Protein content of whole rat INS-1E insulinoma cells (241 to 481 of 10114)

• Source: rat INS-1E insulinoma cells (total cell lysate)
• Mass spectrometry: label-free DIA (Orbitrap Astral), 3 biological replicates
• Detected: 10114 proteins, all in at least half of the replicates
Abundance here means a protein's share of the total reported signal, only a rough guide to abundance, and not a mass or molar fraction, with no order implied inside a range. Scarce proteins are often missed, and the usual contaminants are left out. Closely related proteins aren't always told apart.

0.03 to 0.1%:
• A0ABK0L4T4 – RRM domain-containing protein
• Aacs – Acetoacetyl-CoA synthetase
• Acsl4 – Long-chain-fatty-acid--CoA ligase 4
• Actn4 – Alpha-actinin-4
• Actr1a – Actin related protein 1A
• Actr3 – Actin-related protein 3
• Add2 – Adducin 2
• Ahcy – Adenosylhomocysteinase
• Akr1a1 – Aldo-keto reductase family 1 member A1
• Akr1b1 – aldose reductase
• Aldh7a1 – Alpha-aminoadipic semialdehyde dehydrogenase
• Anp32b – Acidic leucine-rich nuclear phosphoprotein 32 family member B
• Anp32e – Acidic leucine-rich nuclear phosphoprotein 32 family member E
• Anxa4 – Annexin
• Anxa5 – Annexin A5
• Ap2a1 – AP-2 complex subunit alpha
• Ap2b1 – AP-2 complex subunit beta
• Ap2m1 – AP-2 complex subunit mu
• Arcn1 – Coatomer subunit delta
• Arf4 – ADP-ribosylation factor 4
• Arhgap1 – Rho GTPase activating protein 1
• Arl8b – ADP-ribosylation factor-like protein 8B
• Arpc4 – Actin-related protein 2/3 complex subunit 4
• Atp1a1 – Sodium/potassium-transporting ATPase subunit alpha-1
• Atp1b1 – Sodium/potassium-transporting ATPase subunit beta-1
• Atp2a2 – Sarcoplasmic/endoplasmic reticulum calcium ATPase 2
• Atp5f1e – ATP synthase F(1) complex subunit epsilon, mitochondrial
• Atp5me – ATP synthase F(0) complex subunit e, mitochondrial
• Atp5mg – ATP synthase F(0) complex subunit g, mitochondrial
• Atp5mk – ATP synthase F(0) complex subunit k, mitochondrial
• Atp5mpl – ATP synthase subunit ATP5MPL, mitochondrial
• Atp5pb – ATP synthase peripheral stalk subunit b, mitochondrial
• Atp5pd – ATP synthase peripheral stalk subunit d, mitochondrial
• Atp6v1a – V-type proton ATPase catalytic subunit A
• Atp6v1b2 – V-type proton ATPase subunit B, brain isoform
• Atp6v1e1 – ATPase H+ transporting V1 subunit E1
• Blmh – Bleomycin hydrolase
• Calm1/Calm2/Calm3 – Calmodulin-1
• Capza2 – F-actin-capping protein subunit alpha-2
• Cbr1 – Carbonyl reductase [NADPH] 1
• Cct5 – T-complex protein 1 subunit epsilon
• Cct7 – T-complex protein 1 subunit eta
• Cct8 – T-complex protein 1 subunit theta
• Cdc42 – Cell division control protein 42 homolog
• Ckmt1 – Creatine kinase U-type, mitochondrial
• Cmpk1 – UMP-CMP kinase
• Cnbp – CCHC-type zinc finger nucleic acid binding protein
• Comt – Catechol O-methyltransferase
• Copa – Coatomer subunit alpha
• Coro1b – Coronin
• Cox6b1 – Cytochrome c oxidase subunit 6B1
• Cox6c2 – Cytochrome c oxidase subunit 6C-2
• Csnk2a1 – Casein kinase II subunit alpha
• Cyct – Cytochrome c, testis-specific
• Dbi – Acyl-CoA-binding protein
• Ddost – Dolichyl-diphosphooligosaccharide--protein glycosyltransferase 48 kDa subunit
• Ddx1 – ATP-dependent RNA helicase DDX1
• Ddx3y – RNA helicase
• Dhrs7 – Dehydrogenase/reductase 7
• Dnajb11 – DnaJ homolog subfamily B member 11
• Dpp3 – Dipeptidyl peptidase 3
• Dynll1 – Dynein light chain 1, cytoplasmic
• Eef1d – Elongation factor 1-delta
• Elp1 – Elongator complex protein 1
• Erp44 – Endoplasmic reticulum protein 44
• Ezr – Ezrin
• Fdps – Farnesyl pyrophosphate synthase
• Fen1 – Flap endonuclease 1
• G3bp1 – Ras GTPase-activating protein-binding protein 1
• Gaa – Lysosomal alpha-glucosidase
• Gcc2 – GRIP and coiled-coil domain-containing protein 2
• Gle1 – GLE1 RNA export mediator
• Glrx3 – PKC-interacting cousin of thioredoxin
• Glud1 – Glutamate dehydrogenase 1, mitochondrial
• Glul – Glutamine synthetase
• Gnb2 – Guanine nucleotide-binding protein G(I)/G(S)/G(T) subunit beta-2
• Gnb4 – Guanine nucleotide-binding protein subunit beta-4
• Gpd2 – Glycerol-3-phosphate dehydrogenase, mitochondrial
• Gstm7 – Glutathione S-transferase Mu 7
• Hadha – Trifunctional enzyme subunit alpha, mitochondrial
• Hadhb – Trifunctional enzyme subunit beta, mitochondrial
• Hars1 – Histidine--tRNA ligase, cytoplasmic
• Hint1 – Adenosine 5'-monophosphoramidase HINT1
• Hmgb2 – High mobility group protein B2
• Hnrnpa3 – Heterogeneous nuclear ribonucleoprotein A3
• Hnrnpf – Heterogeneous nuclear ribonucleoprotein F
• Hnrnpl – Heterogeneous nuclear ribonucleoprotein L
• Hp1bp3 – Heterochromatin protein 1-binding protein 3
• Hprt1 – Hypoxanthine-guanine phosphoribosyltransferase
• Hspa4 – Heat shock 70 kDa protein 4
• Iapp – Islet amyloid polypeptide
• Igfbp3 – Insulin-like growth factor-binding protein 3
• Immt – MICOS complex subunit MIC60
• Ina – Alpha-internexin
• Iqgap1 – IQ motif containing GTPase activating protein 1
• Khdrbs1 – KH domain-containing, RNA-binding, signal transduction-associated protein 1
• Kif5b – Kinesin-1 heavy chain
• Kpnb1 – Importin subunit beta-1
• Lman2 – Lectin, mannose-binding 2
• Lmna – Lamin A/C
• Lmnb1 – Lamin-B1
• LOC134483817 – 60S ribosomal protein L7a
• Lrpprc – Leucine-rich PPR motif-containing protein, mitochondrial
• Maob – Amine oxidase [flavin-containing] B
• Mcm7 – DNA replication licensing factor MCM7
• Mia3 – MIA SH3 domain ER export factor 3
• Mtch2 – Mitochondrial carrier 2
• Myef2 – Myelin expression factor 2
• Myh9 – Myosin-9
• Naca – Nascent polypeptide associated complex subunit alpha
• Nans – N-acetylneuraminate-9-phosphate synthase
• Nme1 – Nucleoside diphosphate kinase A
• Nsun4 – 5-cytosine rRNA methyltransferase NSUN4
• Nup155 – Nucleoporin 155
• Oat – Ornithine aminotransferase, mitochondrial
• Ostc – Oligosaccharyltransferase complex subunit OSTC
• Otub1 – Ubiquitin thioesterase OTUB1
• Pa2g4 – Proliferation-associated protein 2G4
• Pam – Peptidylglycine alpha-amidating monooxygenase
• Park7 – Parkinson disease protein 7 homolog
• Pbld – Phenazine biosynthesis-like domain-containing protein
• Pbld2 – Phenazine biosynthesis-like protein domain containing 2
• Pcbp1 – Poly(rC) binding protein 1
• Pcna – Proliferating cell nuclear antigen
• Pfkfb2 – 6-phosphofructo-2-kinase/fructose-2,6-bisphosphatase 2
• Pfkm – ATP-dependent 6-phosphofructokinase
• Pgm1 – Phosphoglucomutase-1
• Phb1 – Prohibitin 1
• Pi4k2a – Phosphatidylinositol 4-kinase type 2-alpha
• Por – NADPH--cytochrome P450 reductase
• Ppa1 – inorganic diphosphatase
• Ppp1ca – Serine/threonine-protein phosphatase PP1-alpha catalytic subunit
• Ppp2cb – Serine/threonine-protein phosphatase 2A catalytic subunit beta isoform
• Prdx2 – Peroxiredoxin-2
• Prdx4 – Peroxiredoxin-4
• Prdx5 – Peroxiredoxin-5, mitochondrial
• Prkcsh – Glucosidase 2 subunit beta
• Prmt1 – type I protein arginine methyltransferase
• Prpf19 – Pre-mRNA-processing factor 19
• Prps1l3 – Ribose-phosphate pyrophosphokinase 1
• Prps2 – Ribose-phosphate pyrophosphokinase 2
• Psma1 – Proteasome subunit alpha type-1
• Psma4 – Proteasome subunit alpha type-4
• Psma6 – Proteasome subunit alpha type-6
• Psma7 – Proteasome subunit alpha type-7
• Psmb4 – Proteasome subunit beta type-4
• Psmc1 – 26S proteasome regulatory subunit 4
• Psmc5 – 26S proteasome regulatory subunit 8
• Psmd2 – 26S proteasome non-ATPase regulatory subunit 2
• Psmd6 – 26S proteasome non-ATPase regulatory subunit 6
• Psmd7 – Proteasome 26S subunit, non-ATPase 7
• Ptges3 – Prostaglandin E synthase 3
• Rab11b – Ras-related protein Rab-11B
• Rab2a – small monomeric GTPase
• Rab2b – RAB2B, member RAS oncogene family
• Rab3c – Ras-related protein Rab-3C
• Rab3d – GTP-binding protein Rab-3D
• Rab5c – small monomeric GTPase
• Rab6a – Ras-related protein Rab-6A
• Rac3 – Rac family small GTPase 3
• Rap1b – Ras-related protein Rap-1b
• Rbbp7 – Histone-binding protein RBBP7
• Rbm3 – RNA-binding protein 3
• Rpl10 – Large ribosomal subunit protein uL16
• Rpl15 – Large ribosomal subunit protein eL15
• Rpl19 – Large ribosomal subunit protein eL19
• Rpl21l1 – Large ribosomal subunit protein eL21
• Rpl28l4 – Large ribosomal subunit protein eL28
• Rpl29 – Large ribosomal subunit protein eL29
• Rpl30l1 – Large ribosomal subunit protein eL30
• Rpl32l1 – Ribosomal protein L32 like 1
• Rpl35al10 – Large ribosomal subunit protein eL33
• Rpl36 – Large ribosomal subunit protein eL36
• Rpl36a – Large ribosomal subunit protein eL42
• Rpl36l5 – 60S ribosomal protein L36
• Rpl38 – Large ribosomal subunit protein eL38
• Rpl39 – Large ribosomal subunit protein eL39
• Rpl5 – Large ribosomal subunit protein uL18
• Rpn2 – Dolichyl-diphosphooligosaccharide--protein glycosyltransferase subunit 2
• Rps12l11 – 40S ribosomal protein S12
• Rps15 – Small ribosomal subunit protein uS19
• Rps17 – Small ribosomal subunit protein eS17
• Rps26 – Small ribosomal subunit protein eS26
• Rps27a – Ubiquitin-ribosomal protein eS31 fusion protein
• Rps27l – Small ribosomal subunit protein eS27-like
• Rps29 – Small ribosomal subunit protein uS14
• Rps5 – Small ribosomal subunit protein uS7
• Rrbp1 – Ribosome-binding protein 1
• Rtcb – RNA-splicing ligase RtcB homolog
• Sar1a – small monomeric GTPase
• Sars1 – Serine--tRNA ligase, cytoplasmic
• Sec11a – Signal peptidase complex catalytic subunit SEC11A
• Sec23b – Protein transport protein SEC23
• Set – Protein SET
• Slc25a1 – Tricarboxylate transport protein, mitochondrial
• Slc25a11 – Mitochondrial 2-oxoglutarate/malate carrier protein
• Slc2a2 – Solute carrier family 2, facilitated glucose transporter member 2
• Snd1 – Staphylococcal nuclease domain-containing protein 1
• Snrpe – Small nuclear ribonucleoprotein E
• Sod2 – Superoxide dismutase [Mn], mitochondrial
• Spcs2 – Signal peptidase complex subunit 2
• Sptbn1 – Spectrin beta chain
• Sptbn4 – Spectrin, beta, non-erythrocytic 4
• Srsf1 – Serine/arginine-rich splicing factor 1
• Srsf2 – Serine/arginine-rich splicing factor 2
• Srsf4 – Serine and arginine rich splicing factor 4
• Srsf7 – Serine/arginine-rich splicing factor 7
• Ssr4 – Translocon-associated protein subunit delta
• St13 – Hsc70-interacting protein
• Stk38l – non-specific serine/threonine protein kinase
• Sub1 – Activated RNA polymerase II transcriptional coactivator p15
• Sumo1 – Small ubiquitin-related modifier 1
• Tagln2 – Transgelin-2
• Taldo1 – Transaldolase
• Tcp1 – T-complex protein 1 subunit alpha
• Tfg – Trafficking from ER to golgi regulator
• Tfrc – Transferrin receptor protein 1
• Tmed10 – Transmembrane emp24 domain-containing protein 10
• Tmed7 – Transmembrane emp24 domain-containing protein 7
• Tmem109 – Voltage-gated monoatomic cation channel TMEM109
• Tpm3 – Tropomyosin alpha-3 chain
• Tpt1 – Translationally-controlled tumor protein
• Trim28 – Transcription intermediary factor 1-beta
• Tsn – Translin
• Tubb2a – Tubulin beta-2A chain
• Tufm – Elongation factor Tu, mitochondrial
• Txn – Thioredoxin
• Txnl1 – Thioredoxin-like 1
• U2af2 – Splicing factor U2AF subunit
• Ube2l3 – E2 ubiquitin-conjugating enzyme
• Ube2n – Ubiquitin-conjugating enzyme E2 N
• Ube2v1l1 – Ubiquitin conjugating enzyme E2 V1
• Uggt1 – UDP-glucose:glycoprotein glucosyltransferase 1
• Umps – Uridine 5'-monophosphate synthase
• Vat1 – Synaptic vesicle membrane protein VAT-1 homolog
• Wdr1 – WD repeat-containing protein 1
• Wif1 – Wnt inhibitory factor 1
• Ywhab – 14-3-3 protein beta/alpha
• Ywhah – 14-3-3 protein eta
• Ywhaq – 14-3-3 protein theta
• Zfp394 – ATP synthase membrane subunit f